Title: Chlorocebus sabaeus CCDC22, Coiled-coil domain containing 22

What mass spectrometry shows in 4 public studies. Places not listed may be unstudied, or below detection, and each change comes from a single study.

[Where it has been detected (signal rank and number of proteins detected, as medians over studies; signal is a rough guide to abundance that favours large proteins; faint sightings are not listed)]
• COS-7 cells | no. 2200 of 7900 (1 study)
• Vero E6 cells (Chlorocebus sabaeus with Severe acute respiratory syndrome coronavirus 2) | no. 1600 of 4400 (3 studies, 1100 to 2400)
• Vero E6 cells | no. 2000 of 5100 (2 studies, 1400 to 2500)